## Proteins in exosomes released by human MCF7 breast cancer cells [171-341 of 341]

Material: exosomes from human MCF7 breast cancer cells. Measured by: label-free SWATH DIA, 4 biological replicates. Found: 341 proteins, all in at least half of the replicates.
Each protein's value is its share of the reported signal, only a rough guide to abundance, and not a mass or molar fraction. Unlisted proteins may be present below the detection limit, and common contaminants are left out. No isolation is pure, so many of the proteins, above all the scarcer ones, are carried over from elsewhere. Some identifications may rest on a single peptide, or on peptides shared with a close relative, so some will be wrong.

171. RAB21	0.045%, usual location: endoplasmic reticulum and Golgi
172. HLA-A	0.044%, usual location: cell membrane and endoplasmic reticulum
173. CCT2	0.044%, usual location: cytoplasm
174. GNG12	0.043%, usual location: cell membrane
175. CRABP2	0.043%, usual location: cytoplasm and endoplasmic reticulum
176. CA2	0.043%, usual location: cytoplasm and cell membrane
177. PROM2	0.042%, usual location: apical cell membrane and basolateral cell membrane
178. ST14	0.042%, usual location: membrane
179. RACGAP1	0.041%, usual location: nucleus and cytoplasm
180. TSPAN4	0.039%, usual location: cell membrane
181. FBP1	0.039%
182. VPS28	0.038%, usual location: cell membrane and late endosome membrane
183. H1-0	0.038%, usual location: nucleus and chromosome
184. SLC12A2	0.037%, usual location: basolateral cell membrane
185. RAB35	0.037%, usual location: cell membrane and membrane
186. COL12A1	0.036%, usual location: secreted and extracellular space
187. RAB13	0.035%, usual location: cell membrane and cytoplasmic vesicle membrane
188. RHOB	0.035%, usual location: late endosome membrane and cell membrane
189. WASF2	0.035%, usual location: cytoplasm and cytoskeleton
190. DSP	0.034%, usual location: cell junction and desmosome
191. BROX	0.033%, usual location: nucleus
192. RAB14	0.033%, usual location: recycling endosome and early endosome membrane
193. CLU	0.032%, usual location: secreted and cytoplasm
194. ATP1B3	0.032%, usual location: apical cell membrane and basolateral cell membrane
195. MVP	0.031%, usual location: cytoplasm and nucleus
196. LLGL2	0.031%, usual location: cytoplasm
197. CDH1	0.03%, usual location: cell junction and adherens junction
198. PCBP1	0.028%, usual location: nucleus and cytoplasm
199. KRT8	0.028%, usual location: cytoplasm and nucleus
200. SUSD2	0.028%, usual location: cell membrane
201. BCAM	0.027%, usual location: cell membrane
202. EIF4A1	0.027%, usual location: cytoplasm and perinuclear region
203. TXN	0.027%, usual location: nucleus and cytoplasm
204. PLXNB2	0.027%, usual location: cell membrane
205. CAPZB	0.027%, usual location: cytoplasm and cytoskeleton
206. CLTA	0.026%, usual location: cytoplasmic vesicle membrane and membrane
207. SLC25A5	0.026%, usual location: mitochondrion and membrane
208. GRB2	0.026%, usual location: nucleus and cytoplasm
209. CTSD	0.026%, usual location: lysosome and melanosome
210. PSMA4	0.026%, usual location: cytoplasm and nucleus
211. PDIA3	0.026%, usual location: endoplasmic reticulum and melanosome
212. CCT3	0.025%, usual location: cytoplasm
213. APRT	0.025%, usual location: cytoplasm
214. YWHAE	0.025%, usual location: nucleus and cytoplasm
215. LAMA5	0.025%, usual location: secreted and extracellular space
216. NQO1	0.025%, usual location: cytoplasm and cytosol
217. RHOC	0.025%, usual location: cell membrane and cleavage furrow
218. TLN1	0.025%, usual location: cell projection and ruffle membrane
219. GFRA1	0.024%, usual location: cell membrane and Golgi
220. RALB	0.024%, usual location: cell membrane and midbody
221. TCP1	0.022%, usual location: cytoplasm and cytosol
222. HLA-B	0.022%, usual location: cell membrane and endoplasmic reticulum
223. TUBB4B	0.022%, usual location: cytoplasm and cytoskeleton
224. CCT8	0.022%, usual location: cytoplasm and cytoskeleton
225. KPNB1	0.021%, usual location: cytoplasm and nucleus
226. ARPC4	0.021%, usual location: cytoplasm and cytoskeleton
227. PDCD6	0.021%, usual location: endoplasmic reticulum and cytoplasmic vesicle
228. MSN	0.021%, usual location: cell membrane and cytoplasm
229. WDR1	0.02%, usual location: cytoplasm and cytoskeleton
230. TMED7	0.02%, usual location: endoplasmic reticulum and Golgi
231. CCT4	0.02%, usual location: cytoplasm and melanosome
232. YWHAB	0.019%, usual location: cytoplasm and melanosome
233. ADAM15	0.019%, usual location: endomembrane system and cell junction
234. SOD1	0.019%, usual location: cytoplasm and nucleus
235. MYO1B	0.019%
236. ACTN1	0.018%, usual location: cytoplasm and cytoskeleton
237. KPNA2	0.018%, usual location: cytoplasm and nucleus
238. PGD	0.018%, usual location: cytoplasm
239. MYH9	0.017%, usual location: cytoplasm and cytoskeleton
240. SERPINF1	0.017%, usual location: secreted and melanosome
241. RALA	0.017%, usual location: cell membrane and cleavage furrow
242. GSN	0.017%, usual location: cytoplasm and cytoskeleton
243. PARK7	0.017%, usual location: cell membrane and cytoplasm
244. ARPC3	0.016%, usual location: cytoplasm and cytoskeleton
245. SLC7A5	0.016%, usual location: apical cell membrane and cell membrane
246. HSPA5	0.016%, usual location: endoplasmic reticulum and melanosome
247. CORO1B	0.015%, usual location: cytoplasm and cytoskeleton
248. RPL14	0.015%, usual location: cytoplasm
249. MDH2	0.015%, usual location: mitochondrion
250. ALDOC	0.015%
251. PARP1	0.014%, usual location: chromosome and nucleus
252. S100A10	0.014%
253. YWHAG	0.013%, usual location: cytoplasm and cytosol
254. S100A8	0.013%, usual location: secreted and cytoplasm
255. C4A	0.013%, usual location: secreted and synapse
256. VIM	0.013%, usual location: cytoplasm and cytoskeleton
257. ENTPD2	0.012%, usual location: cell membrane and endoplasmic reticulum
258. RPS2	0.012%, usual location: cytoplasm and nucleus
259. TMED2	0.012%, usual location: cytoplasmic vesicle membrane and cytoplasmic vesicle
260. PSMA7	0.012%, usual location: cytoplasm and nucleus
261. ACTR2	0.012%, usual location: cytoplasm and cytoskeleton
262. BAIAP2	0.012%, usual location: cytoplasm and membrane
263. PGAM1	0.012%
264. ISOC1	0.011%
265. AHCY	0.011%, usual location: cytoplasm and melanosome
266. PAFAH1B3	0.011%, usual location: cytoplasm
267. SMPDL3B	0.01%, usual location: secreted and cell membrane
268. ANXA3	0.01%
269. FN1	0.01%, usual location: secreted and extracellular space
270. CLCA2	0.01%, usual location: cell membrane and basal cell membrane
271. ARG1	0.01%, usual location: cytoplasm and cytoplasmic granule
272. RPL15	0.0094%, usual location: cytoplasm
273. LAMP1	0.0093%, usual location: lysosome and endosome membrane
274. CHMP4B	0.0091%, usual location: cytoplasm and cytosol
275. SRI	0.009%, usual location: cytoplasm and sarcoplasmic reticulum membrane
276. FLOT2	0.0084%, usual location: cell membrane and membrane
277. TPT1	0.0083%, usual location: cytoplasm
278. CCT6A	0.0079%, usual location: cytoplasm
279. MAL2	0.0076%, usual location: cell membrane and apical cell membrane
280. ENPP1	0.0076%, usual location: cell membrane and basolateral cell membrane
281. EPHA4	0.0076%, usual location: cell membrane and cell projection
282. EHD4	0.0076%, usual location: early endosome membrane and recycling endosome membrane
283. PTP4A1	0.0075%, usual location: cell membrane and early endosome
284. YWHAH	0.0075%
285. PACSIN2	0.0074%, usual location: cytoplasm and cytoskeleton
286. AZGP1	0.0074%, usual location: secreted
287. IMPDH2	0.0074%, usual location: cytoplasm and nucleus
288. CCT7	0.007%, usual location: cytoplasm
289. PSMA3	0.007%, usual location: cytoplasm and nucleus
290. PSMB6	0.0068%, usual location: cytoplasm and nucleus
291. PSMD12	0.0067%
292. ARPC5	0.0066%, usual location: cytoplasm and cytoskeleton
293. PTTG1IP	0.0065%, usual location: membrane and cytoplasm
294. TMED10	0.0063%, usual location: endoplasmic reticulum and Golgi
295. NCSTN	0.0062%, usual location: membrane and cytoplasmic vesicle membrane
296. RAB10	0.0062%, usual location: cytoplasmic vesicle membrane and Golgi
297. PSMB2	0.0059%, usual location: cytoplasm and nucleus
298. ERBB2	0.0058%, usual location: cell membrane and cell projection
299. VCL	0.0058%, usual location: cell membrane and cell junction
300. CD63	0.0057%, usual location: cell membrane and lysosome
301. RPL12	0.0056%, usual location: cytoplasm
302. SLC44A1	0.0051%, usual location: cell membrane and mitochondrion
303. CHMP2A	0.005%, usual location: late endosome membrane and nucleus
304. LDHB	0.0049%, usual location: cytoplasm and mitochondrion
305. LIN7C	0.0048%, usual location: cell membrane and basolateral cell membrane
306. FTL	0.0047%, usual location: cytoplasmic vesicle and autophagosome
307. CALM1	0.0046%
308. PKP3	0.0044%, usual location: nucleus and cell junction
309. PPIB	0.0044%, usual location: virion and endoplasmic reticulum
310. CP	0.0044%, usual location: secreted
311. ATP6V0D1	0.0044%, usual location: membrane and lysosome
312. ERGIC1	0.0042%, usual location: endoplasmic reticulum and Golgi
313. LGALS1	0.0039%, usual location: secreted and extracellular space
314. CDCP1	0.0038%, usual location: cell membrane and secreted
315. PSMB4	0.0037%, usual location: cytoplasm and nucleus
316. RPL7	0.0037%, usual location: cytoplasm
317. P4HB	0.0036%, usual location: endoplasmic reticulum and melanosome
318. ACTR3	0.0036%, usual location: cytoplasm and cytoskeleton
319. PTX3	0.0034%, usual location: secreted
320. GGCT	0.0034%
321. BST2	0.0033%, usual location: Golgi and cell membrane
322. SYNGR2	0.0033%, usual location: cytoplasmic vesicle membrane and cytoplasmic vesicle
323. DNAJA1	0.0033%, usual location: membrane and cytoplasm
324. FTH1	0.0032%, usual location: cytoplasm and lysosome
325. RDX	0.0031%, usual location: cell membrane and cytoplasm
326. M6PR	0.0029%, usual location: lysosome
327. LYZ	0.0025%, usual location: secreted
328. ARPC5L	0.0025%, usual location: cytoplasm and cytoskeleton
329. TMED3	0.0022%, usual location: endoplasmic reticulum and Golgi
330. HAPLN1	0.0021%, usual location: secreted and extracellular space
331. PPP1CA	0.002%, usual location: cytoplasm and nucleus
332. S100A9	0.002%, usual location: secreted and cytoplasm
333. CKB	0.0017%, usual location: cytoplasm and cytosol
334. XRCC5	0.0017%, usual location: nucleus and nucleolus
335. RHOG	0.0016%, usual location: cell membrane
336. SRSF2	0.0016%, usual location: nucleus and nucleoplasm
337. RAB5A	0.0015%, usual location: cell membrane and early endosome membrane
338. BLVRB	0.0014%, usual location: cytoplasm
339. CD151	0.0012%, usual location: cell membrane
340. CD82	0.00046%, usual location: cell membrane and cytoplasmic vesicle
341. NCKAP1	0.00041%, found in 3 of 4, usual location: cell membrane and cell projection